**Eukaryotic translation initiation factor 3 subunit A (EIF3A), Equus caballus**

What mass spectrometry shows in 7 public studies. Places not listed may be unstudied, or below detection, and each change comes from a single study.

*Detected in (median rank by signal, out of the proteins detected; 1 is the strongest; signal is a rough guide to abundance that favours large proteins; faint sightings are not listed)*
* myofibroblasts: rank 240 of 3200 (1 study)
* right ventricle: rank 620 of 4600 (1 study)
* right atrium: rank 760 of 3900 (2 studies, 580 to 940)
* deep digital flexor tendon: rank 850 of 3900 (1 study)
* left ventricle: rank 830 of 3600 (2 studies, 640 to 1000)
* superficial digital flexor tendon: rank 960 of 4600 (1 study)
* left atrium: rank 870 of 3100 (3 studies, 660 to 1200)
* common digital extensor tendon: rank 990 of 3800 (1 study)
* articular cartilage: rank 1000 of 3000 (1 study)
* endometrium: rank 1000 of 2000 (1 study)